Sun1 SUN domain-containing protein 1, Mus musculus

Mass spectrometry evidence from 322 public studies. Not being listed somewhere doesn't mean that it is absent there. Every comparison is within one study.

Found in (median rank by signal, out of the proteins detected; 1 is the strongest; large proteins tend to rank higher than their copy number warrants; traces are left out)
  glomerular endothelial cells — no. 410 of 4000 (1 study)
  lung endothelial cells — no. 340 of 900 (1 study)
  glomeruli — no. 1200 of 9700 (1 study)
  heart endothelial cells — no. 370 of 820 (1 study)
  mesangial cells — no. 760 of 3500 (1 study)
  podocytes — no. 1000 of 5500 (2 studies, 700 to 1300)
  skeletal muscle endothelial cells — no. 390 of 810 (1 study)
  colon epithelium (Mus musculus with Citrobacter rodentium) — no. 1100 of 6300 (1 study)
  kidney glomerulus — no. 1500 of 8800 (1 study)
  mIMCD-3 cells — no. 1200 of 4700 (1 study)
  thoracic aorta — no. 1600 of 7900 (1 study)
  E0771 cells — no. 1400 of 6000 (1 study)
  MH22a cells — no. 1500 of 6300 (1 study)
  liver-recruited macrophages — no. 1300 of 4600 (1 study)
  cortical astrocytes — no. 1600 of 6500 (1 study)
  bone marrow inflammatory monocytes — no. 1600 of 6700 (1 study)
  aortic root — no. 1000 of 2400 (1 study)
  N9 microglia — no. 1700 of 6300 (1 study)
  fibroblasts — no. 1700 of 6400 (2 studies, 1000 to 2300)
  lung fibroblasts — no. 1800 of 7100 (1 study)
  GT1-7 cells — no. 1400 of 4200 (1 study)
  Th17 cells — no. 1700 of 6000 (1 study)
  spermatocytes — no. 1800 of 7000 (1 study)
  MIN6 cells — no. 1700 of 5600 (2 studies)
  Y1 cells — no. 1300 of 3400 (1 study)
  colon (Mus musculus with Citrobacter rodentium) — no. 1600 of 4700 (1 study)
  muscle stem cells — no. 1800 of 5900 (2 studies, 1400 to 2100)
  NSC-34 cells — no. 1800 of 6300 (1 study)
  lung adenocarcinoma cells — no. 1700 of 5500 (1 study)
  lung tumor — no. 1600 of 5000 (2 studies, 1100 to 2200)
  alveolar type 2 cells — no. 1400 of 3700 (1 study)
  hepatoma cells — no. 2200 of 8600 (1 study)
  forebrain excitatory neurons — no. 1600 of 4700 (1 study)
  gastruloids — no. 1700 of 5000 (1 study)
  heart left ventricle — no. 1700 of 5100 (1 study)
  paw skin — no. 2000 of 6900 (2 studies, 2000 to 2100)
  ML-1 cells — no. 2000 of 7000 (1 study)
  CLU177 cells — no. 1600 of 4100 (1 study)
  round spermatids — no. 2100 of 7000 (1 study)
  EpH4 cells — no. 1100 of 1800 (1 study)
  LLC cells — no. 1900 of 5500 (1 study)
  diaphragm — no. 2000 of 6100 (1 study)
  colon epithelial cells — no. 1800 of 4700 (5 studies, 1500 to 3200)
  cortical thymic epithelial cells — no. 1500 of 2900 (1 study)
  quadriceps muscle — no. 1800 of 4700 (2 studies, 1100 to 2600)
  brain endothelial cells — no. 1800 of 4300 (5 studies, 320 to 4000)
  forebrain — no. 2400 of 7600 (1 study)
  spermatogonia — no. 2400 of 7300 (1 study)
  gastric epithelial cells — no. 1800 of 4400 (1 study)
  cardiomyocytes — no. 2100 of 5800 (2 studies, 2000 to 2300)
  embryo head — no. 2400 of 7400 (1 study)
  intestinal epithelial cells — no. 2400 of 7300 (1 study)
  C2C12 cells — no. 2200 of 6100 (2 studies)
  aorta — no. 1800 of 4000 (2 studies, 1800 to 1900)
  Hepa 1-6 cells — no. 2500 of 7800 (1 study)
  distal colon — no. 2200 of 6000 (1 study)
  liver endothelial cells — no. 1800 of 4100 (1 study)
  bEnd.3 cells — no. 2200 of 5600 (1 study)
  lung — no. 2300 of 6000 (14 studies, middle half 1600 to 2700)
  bone marrow monocytes — no. 1900 of 4100 (1 study)
  primary myoblasts — no. 2100 of 5000 (2 studies, 1200 to 3100)
  CGR8 cells — no. 2300 of 6000 (1 study)
  skin — no. 2200 of 5400 (2 studies, 750 to 3700)
  epididymal white adipose tissue — no. 2500 of 6700 (2 studies, 1900 to 3100)
  alveolar macrophages — no. 1900 of 4000 (1 study)
  activated CD4+ T cells — no. 2100 of 4800 (1 study)
  embryonic stem cells — no. 2200 of 5300 (20 studies, middle half 1700 to 2800)
  soleus muscle — no. 2200 of 5000 (3 studies, 2000 to 2400)
  blastocyst — no. 2200 of 5100 (2 studies)
  pancreatic islets — no. 2700 of 7200 (4 studies, 2100 to 4000)
  NIH-3T3 cells — no. 2200 of 4900 (7 studies, 1600 to 3500)
  lung neutrophils — no. 2000 of 3800 (1 study)
  C2C12 myotubes — no. 2000 of 3800 (3 studies, 880 to 2500)
  Neuro-2a cells — no. 2300 of 5200 (2 studies, 2300 to 2400)
  LM3 cells — no. 2400 of 5800 (1 study)
  MutuDC cells — no. 2600 of 6400 (1 study)
  nucleus pulposus — no. 2100 of 4300 (1 study)
  B16-F10 cells — no. 2800 of 7400 (1 study)
  blood myeloid cells — no. 2500 of 6000 (1 study)
  peritoneal macrophages — no. 2700 of 6800 (1 study)
  proximal colon — no. 2600 of 5900 (1 study)
  pericytes — no. 2400 of 5000 (1 study)
  dorsal root ganglion — no. 3200 of 8800 (2 studies)
  dentate gyrus granule cell layer — no. 2100 of 3700 (1 study)
  AML cells — no. 2500 of 5600 (1 study)
  embryonic fibroblasts — no. 2700 of 6400 (17 studies, middle half 2200 to 3200)
  pancreas — no. 3000 of 7400 (2 studies, 2700 to 3200)
  heart — no. 2400 of 4800 (13 studies, middle half 2100 to 2700)
  subcutaneous white adipose tissue — no. 3000 of 7100 (2 studies, 1800 to 4100)
  spinal cord macrophages — no. 3200 of 8400 (1 study)
  MEF cells — no. 2500 of 5100 (1 study)
  immortalized bone marrow-derived macrophages — no. 2500 of 5100 (1 study)
  pluripotent stem cells — no. 3000 of 7000 (1 study)
  sciatic nerve — no. 3100 of 7000 (3 studies, 3000 to 3700)
  tendon — no. 2200 of 3600 (1 study)
  skeletal muscle — no. 2300 of 3800 (5 studies, 1700 to 4100)
  jejunum — no. 3200 of 7600 (2 studies, 2000 to 4500)
  adipose tissue — no. 3000 of 6500 (1 study)
  colon — no. 3200 of 7500 (5 studies, 2300 to 3800)
  small intestine epithelium — no. 2600 of 4900 (1 study)
  Paneth cells (Mus musculus with Salmonella enterica) — no. 2600 of 4600 (1 study)
  subcutaneous adipose tissue — no. 3500 of 8700 (1 study)
  back skin — no. 2300 of 3600 (1 study)
  ileum — no. 3000 of 6100 (1 study)
  small cell lung cancer cells — no. 2900 of 5700 (1 study)
  CD8+ T cells — no. 3200 of 7000 (6 studies, 2100 to 4300)
  intestinal organoids — no. 2600 of 4600 (1 study)
  Th2 cells — no. 3300 of 7200 (2 studies, 3100 to 3400)
  astrocytes — no. 3200 of 6800 (2 studies, 2200 to 4100)
  blood basophils — no. 2400 of 3700 (1 study)
  retinal progenitor cells — no. 2700 of 4700 (1 study)
  liver sinusoidal endothelial cells — no. 3200 of 6500 (1 study)
  ovary — no. 3300 of 6900 (2 studies, 1800 to 4800)
  prefrontal cortex — no. 3200 of 6300 (2 studies, 2800 to 3600)
  intestinal crypts — no. 2500 of 3800 (2 studies, 2100 to 2800)
  cytotoxic T cells — no. 3300 of 6800 (3 studies, 3100 to 3700)
  glomerulus — no. 2900 of 5100 (4 studies, 2400 to 3100)
  bone marrow-derived macrophages — no. 3300 of 6400 (4 studies, 2000 to 3800)
  mini-oocytes — no. 3200 of 6000 (1 study)
  CD4+ T cells — no. 3500 of 7400 (3 studies, 3100 to 4300)
  stomach — no. 3600 of 7700 (3 studies, 3000 to 3700)
  cortical neurons (Mus musculus with West Nile virus) — no. 2900 of 4800 (1 study)
  sublingual gland — no. 2600 of 3900 (1 study)
  visceral adipose tissue — no. 3900 of 8700 (1 study)
  submandibular gland — no. 2600 of 3900 (1 study)
  preCFU-E bone marrow progenitors — no. 2800 of 4400 (1 study)
  Ba/F3 cells — no. 2900 of 4900 (1 study)
  Paneth cells — no. 2800 of 4600 (1 study)
  microglia — no. 3600 of 7200 (4 studies, 3500 to 4400)
  naive CD4+ T cells — no. 2800 of 4500 (1 study)
  large intestine — no. 3600 of 7300 (1 study)
  hematopoietic progenitor cells — no. 3500 of 6600 (1 study)
  gastrocnemius muscle — no. 2800 of 4100 (3 studies, 2000 to 2800)
  gonadal white adipocytes — no. 3800 of 7600 (1 study)
  right ventricle — no. 3000 of 4800 (2 studies, 2800 to 3100)
  brain — no. 3300 of 5900 (9 studies, middle half 2600 to 3800)
  left ventricle — no. 3000 of 4800 (3 studies, 2800 to 3400)
  skin fibroblasts — no. 3200 of 5400 (1 study)
  full-grown oocytes — no. 2800 of 4200 (1 study)
  kidney — no. 3400 of 5900 (12 studies, middle half 2800 to 3800)
  tenocytes — no. 3500 of 6200 (1 study)
  peritoneal mast cells — no. 3100 of 4700 (1 study)
  peritoneal exudate cells — no. 3100 of 4700 (1 study)
  calvarial osteoblasts — no. 3100 of 4800 (1 study)
  cecum — no. 2900 of 4200 (1 study)
  J774A.1 cells — no. 3500 of 5900 (1 study)
  brown adipose tissue — no. 3500 of 6000 (5 studies, 1700 to 4100)
  head — no. 3500 of 5800 (1 study)
  RAW264.7 cells — no. 3300 of 5300 (3 studies, 2700 to 3500)
  T cells — no. 3800 of 6800 (2 studies, 3600 to 4000)
  sperm — no. 3300 of 4700 (2 studies, 2900 to 3600)
  embryo — no. 3500 of 5400 (2 studies, 3400 to 3700)
  spleen — no. 4400 of 8100 (7 studies, 3700 to 5300)
  primary neurons — no. 4700 of 9200 (1 study)
  femur — no. 3900 of 6200 (1 study)
  small intestine — no. 4100 of 6900 (1 study)
  testis — no. 4400 of 7800 (4 studies, 3600 to 7000)
  cerebral cortex — no. 4100 of 6800 (6 studies, 1700 to 4600)
  BV-2 cells — no. 4500 of 8100 (1 study)
  splenic red pulp macrophages — no. 4000 of 6400 (1 study)
  pelvis — no. 3900 of 6100 (1 study)
  pancreatic epithelial cells — no. 3700 of 5400 (1 study)
  retina — no. 4200 of 6800 (2 studies, 3800 to 4500)
  anterior presomitic mesoderm — no. 4400 of 7500 (1 study)
  forearm bone — no. 4100 of 6400 (1 study)
  IMG microglial cells — no. 4500 of 7700 (2 studies, 4100 to 5000)
  cortical neurons — no. 4000 of 6000 (3 studies, 2300 to 4600)
  pancreatic cancer cells — no. 4400 of 7100 (1 study)
  B cells — no. 4000 of 6000 (1 study)
  cerebellum — no. 4100 of 6000 (1 study)
  intestine — no. 4700 of 8000 (1 study)
  mast cells — no. 4300 of 6600 (1 study)
  blood progenitor cells — no. 4800 of 8300 (1 study)
  hippocampus — no. 4600 of 7500 (4 studies, 3000 to 5200)
  liver — no. 4900 of 8300 (6 studies, 2300 to 5900)
  gonadal adipose tissue — no. 4300 of 6400 (1 study)
  striatum — no. 5000 of 8300 (2 studies, 4600 to 5400)
  thalamus — no. 5300 of 8800 (1 study)
  kidney tubules — no. 4600 of 6600 (1 study)
  somites — no. 5000 of 7500 (1 study)
  posterior presomitic mesoderm — no. 5000 of 7400 (1 study)
  lymph node T cells — no. 4900 of 7000 (1 study)
  cultured microglia — no. 4900 of 7000 (1 study)

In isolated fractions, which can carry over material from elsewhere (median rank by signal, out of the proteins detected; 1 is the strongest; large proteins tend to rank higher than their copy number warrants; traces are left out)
  forebrain excitatory neurons, nucleus — no. 120 of 2100 (1 study)
  brain, pericentric heterochromatin — no. 270 of 2800 (1 study)
  pluripotent stem cells, chromatin — no. 430 of 5600 (1 study)
  early differentiated embryonic stem cells, chromatin — no. 590 of 4200 (1 study)
  urinary bladder, integral membranes — no. 400 of 1800 (1 study)
  embryonic stem cells, chromatin — no. 630 of 3900 (4 studies, 520 to 1000)
  epiblast stem cells, chromatin — no. 840 of 4000 (1 study)
  embryonic stem cells, mitotic chromosomes — no. 760 of 3100 (1 study)
  embryonic stem cells, nucleus — no. 1300 of 6700 (1 study)
  heart, membranes — no. 1400 of 4900 (1 study)
  lung, nuclear extract — no. 1800 of 7400 (1 study)
  C2C12 cells, nucleus — no. 1600 of 5800 (1 study)
  brain microvessels, microvascular fragments — no. 2500 of 9100 (1 study)

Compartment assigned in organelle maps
  nucleus — liver

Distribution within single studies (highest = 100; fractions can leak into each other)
  blastocyst 100, morula 78, 8-cell embryo 62, MII oocytes 45, down to late 2-cell embryo 29
  brain pericentric heterochromatin 100, liver pericentric heterochromatin 9, brain nucleus 2, liver nucleus 1
  microglia 100, BV-2 cells 57, cultured microglia 36
  lung 100, heart 84, stomach 83, large intestine 64, down to liver 17
  paw skin 100, sciatic nerve 61, dorsal root ganglion 58, dorsal spinal cord 21
  fractions of 4T1 cells: motile vesicles 100, 2800 g pellet 22, blebbisomes 19, large extracellular vesicles 6, down to small extracellular vesicles 2

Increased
  mouse oocytes and preimplantation embryos; 8-cell embryo vs 4-cell embryo: 1.7× (n=3)
  splenic CD23+ B cells from mice, purified and stimulated in vitro; TLR9 ligand added vs none, in wild-type B cells stimulated with anti-IgM and anti-CD40: 1.4× (n=4)
  blastocysts from C57BL/6J female x PWK/PhJ male mice, cultured in vitro from 8-cell embryos vs full-grown oocytes of C57BL/6J female mice; blastocyst vs full-grown oocyte: quantified only in Blastocyst (n=2)
  single pre-implantation mouse embryos; mTOR inhibitor (5 days) vs normal E4.5: 2.5× (n=4)
  primary CD4+ T cells from mice transduced with an empty vector; CD3/CD28 activation for 48 h vs non-stimulated, empty vector: 1.6× (n=4)
  mouse embryonic fibroblasts and early iPSC colonies during reprogramming with Yamanaka factors; CYLD-deficient vs wild-type, day 3 of reprogramming: 1.6× (n=3)
  mouse embryonic fibroblasts and early iPSC colonies during reprogramming with Yamanaka factors; CYLD-deficient vs wild-type, day 4 of reprogramming: 1.8× (n=3)
  chromatin purified by SPACE from 46C mouse embryonic stem cells; 2i + LIF medium vs serum + LIF medium: 2.6× (n=2)
  neutrophils differentiated from mouse Hoxb8 cells for 4 days vs mouse Hoxb8 cell-derived progenitors, before differentiation; day 4 neutrophils vs day 0 progenitors, control cells: 2.1× (n=3)
  kidney of 21-month-old male C57BL/6J mice; young plasma sEV injection vs PBS injection: 1.3× (n=4)
  mouse kidney medullary (KM) cells; ethanol vs untreated, in Bbs4 knockout cells: quantified only in Bbs4 KO EtOH (n=3)
  mouse NIH-3T3 fibroblasts; valinomycin vs vehicle: 2× (n=3)
  primary myoblasts isolated from mouse gastrocnemius muscle and expanded in culture; ERK inhibitor (24 h) vs DMSO: 3.6× (n=3)
  sorted male germ cells from mouse testis; zygotene vs leptotene spermatocytes: 1.7× (n=3)
  splenic B cells from adult C57BL/6J mice; fluvastatin pre-treatment vs none, both LPS + IL-4 in normal medium: 1.7× (n=4)
  murine T cells; hypoxia vs normoxia, wild type: 1.6× (n=4)

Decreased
  primary B cells from mouse lymph nodes; activated vs naive: 1.5× (n=3)
  B cells purified from lymph nodes of adult C57BL/6 mice; anti-CD40 (40 h) vs naive: 3.2× (n=3)
  B cells purified from lymph nodes of adult C57BL/6 mice; anti-CD40 + IL-4 (40 h) vs naive: 1.7× (n=3)
  B cells purified from lymph nodes of adult C57BL/6 mice; anti-IgM (40 h) vs naive: 2.8× (n=3)
  B cells purified from lymph nodes of adult C57BL/6 mice; anti-IgM + anti-CD40 (40 h) vs naive: 2.5× (n=3); this study has 2 more such comparisons
  decellularized extracellular matrix of colon from mice; DSS colitis day 10 vs healthy: 1.6× (n=5)
  EpCAM+ colonic epithelial cells sorted from distal colon of C57BL/6 mice; wild-type C. rodentium-attached cells (6 dpi) vs uninfected: 1.6× (n=3)
  EpCAM+ colonic epithelial cells sorted from distal colon of C57BL/6 mice; CRM12 C. rodentium-attached cells (6 dpi) vs uninfected: 1.5× (n=3)
  in vitro activated cytotoxic T lymphocytes from mouse, maintained in IL-2; Usp30 knockout vs wild type, both restimulated with anti-CD3 for 4.5 h: 1.5× (n=4)
  in vitro activated cytotoxic T lymphocytes from mouse, maintained in IL-2; Usp30 knockout vs wild type, both restimulated with anti-CD3 for 4.5 h plus cycloheximide: 1.7× (n=4)
  mouse embryonic stem cells (E14TG2a) differentiated towards epiblast-like cells; 48 h of epiblast-like cell induction vs untreated: 1.7× (n=4)
  mouse embryonic stem cells (E14TG2a) differentiated towards epiblast-like cells; 72 h of epiblast-like cell induction vs untreated: 2× (n=4)
  mouse E14Tg2a embryonic stem cells; serum/LIF steady state vs 2iL ground state: 1.7× (n=3)
  epiblast-like cells differentiated for 48 h from mouse J1 embryonic stem cells vs naive mouse J1 embryonic stem cells cultured in 2i/LIF; epiblast-like cells (48 h differentiation) vs naive embryonic stem cells, both wild type: 1.9× (n=3)
  mouse EPP2 pancreatic cancer cells with doxycycline-induced Cas9; 50 nM rapamycin (40 h) vs DMSO in Ctu1 knockout cells: 1.6× (n=5)
  mouse embryonic stem cell-derived gastruloids; 48 h vs 0 h: 1.8× (n=3)
  mouse embryonic stem cell-derived gastruloids; 72 h vs 0 h: 1.7× (n=3)
  mouse embryonic stem cell-derived gastruloids; 96 h vs 0 h: 2× (n=3)
  mouse embryonic stem cell-derived gastruloids; 120 h vs 0 h: 2.2× (n=3)
  heart tissue of mice; heterozygous Chchd10 mutant knock-in vs wild type: 1.3× (n=4)
  intestinal epithelial cells isolated from the colon of mice; wild-type Citrobacter rodentium infection vs uninfected: 1.3× (n=2)
  mini-gut organoids grown from mouse Lgr5+ intestinal stem cells in Matrigel; differentiated enterocyte-like state (Wnt inhibition with IWP-2) vs crypt-like state (Wnt stimulation with CHIR99021): 1.6× (n=3)
  mini-gut organoids grown in Matrigel from mouse Lgr5+ intestinal stem cells; differentiated (Wnt inhibition, IWP-2) vs crypt-like (Wnt stimulation, CHIR99021): 1.7× (n=3)
  lung tissue of mice; bleomycin vs saline, in Vcan heterozygous mice: 1.7× (n=3)
  cultured primary mouse mast cells; IgE and IL-4 vs untreated: 1.8× (n=4)
  allograft tumors of mouse melanoma cells grown in C57BL/6 mice; Ndufs4 knockout vs non-targeting control: 1.4× (n=4)
  primary hepatocytes isolated from liver of adult male C57BL/6NTac mice and 2D-cultured vs liver of adult male C57BL/6NTac mice; 24 h 2D culture of primary hepatocytes vs whole liver: quantified only in Liver (n=8)
  sorted male germ cells from mouse testis; round spermatids vs late diplotene spermatocytes: 1.8× (n=3)
  tail tendon of 18-week-old female C57BL/6J mice, high-salt and SDS extract fraction; oim/oim vs wild type, C57BL/6J background: 2.6× (n=3)
  testis of six-week-old male C57 mice; NHWD870 (4 mg/kg, 3 weeks) vs untreated: 1.8× (n=3)

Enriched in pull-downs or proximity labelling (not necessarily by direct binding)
  streptavidin pull-downs of EdU-labelled DNA-bound proteins from murine polyomavirus-infected C57 mouse embryonic fibroblasts; EdU pulse-chase (2 h) vs DMSO control with 2 h chase: 65× (n=5)
  TurboID streptavidin pull-downs from mouse embryonic fibroblast cells; TurboID pull-down vs general negative control: 2.4× (n=5)
  streptavidin pull-downs of nuclear fractions from mouse squamous cell carcinoma cells expressing FAK; Hic-5-BirA* pull-down vs BirA* empty vector pull-down: quantified only in Hic-5-BirA* (n=3)

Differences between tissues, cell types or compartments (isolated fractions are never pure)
  extracellular vesicles from mouse 4T1 breast cancer cells; MoVes vs small EVs: 70× higher (n=3)
  extracellular vesicles from mouse 4T1 breast cancer cells; MoVes vs large EVs: 14× higher (n=3)
  Mus musculus brain; pericentric heterochromatin vs whole nuclei, brain: 53× higher (n=3)
  Mus musculus; brain capillary fraction vs whole brain lysate: 3.7× higher (n=4)
  Mus musculus; isolated brain endothelial cells vs full brain tissue: 100× higher (n=4)
  Mus musculus; dentate gyrus granule cells vs CA pyramidal cells: 3.8× higher (n=2)
  Mus musculus; dorsal spinal cord vs dorsal root ganglia: 2.7× lower (n=6)
  FACS-sorted cells from mouse embryonic stem cell-derived gastruloids; BFP-positive vs reporter-negative cells: 2.8× higher (n=3)
  Mus musculus nuclear extract; kidney vs liver, ZT4: 2.9× higher (n=3)
  Mus musculus nuclear extract; kidney vs liver, ZT7: 2.6× higher (n=3)
  Mus musculus nuclear extract; kidney vs liver, ZT10: 6.7× higher (n=3)
  Mus musculus liver; pericentric heterochromatin vs whole nuclei, liver: 15× higher (n=3)
  Mus musculus; liver vs brain: 1.3× lower (n=2)
  Mus musculus; lung vs kidney: quantified only in lung (n=3)
  Mus musculus nuclear extract; lung vs liver, ZT7: 2.6× higher (n=3)
  Mus musculus nuclear extract; lung vs liver, ZT10: 13× higher (n=3)
  Mus musculus; mesangial cells vs endothelial cells: 1.8× lower (n=5)
  Mus musculus; podocytes vs endothelial cells: 1.6× lower (n=5)

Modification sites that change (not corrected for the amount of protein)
  S109 phosphorylation (Q9D666): ULK1/ULK2 double knockout mouse embryonic fibroblasts; HBSS starvation (1 h) vs fed DMEM, in ULK1-re-expressing cells: 1.5× lower (n=5)
  S109 phosphorylation (Q9D666): ULK1/ULK2 double knockout mouse embryonic fibroblasts; human ULK1 re-expression vs vector control, both starved in HBSS: 2.1× higher (n=5)
  S116 phosphorylation (Q9D666): ULK1/ULK2 double knockout mouse embryonic fibroblasts; human ULK1 re-expression vs vector control, both starved in HBSS: 16× higher (n=5)
  S139 phosphorylation (Q9D666): ULK1/ULK2 double knockout mouse embryonic fibroblasts; human ULK1 re-expression vs vector control, both starved in HBSS: 9.9× higher (n=5)
  S139 phosphorylation (Q9D666): mouse NIH3T3 cell clones stably expressing human Erk1; day 3 vs day 1 after plating, wild-type Erk1: 5.4× lower (n=3)
  S305 phosphorylation (Q9D666): ULK1/ULK2 double knockout mouse embryonic fibroblasts; human ULK1 re-expression vs vector control, both starved in HBSS: 2.3× higher (n=5)
  S48 phosphorylation (Q9D666): ULK1/ULK2 double knockout mouse embryonic fibroblasts; HBSS starvation (1 h) vs fed DMEM, in ULK1-re-expressing cells: 2.9× lower (n=5)
  S48 phosphorylation (Q9D666): mouse NIH3T3 cell clones stably expressing human Erk1; day 3 vs day 1 after plating, wild-type Erk1: 6.8× lower (n=3)
  S48 phosphorylation (Q9D666): mouse NIH3T3 cell clones stably expressing human Erk1; day 3 vs day 1 after plating, Erk1 R84S: 4.3× lower (n=3)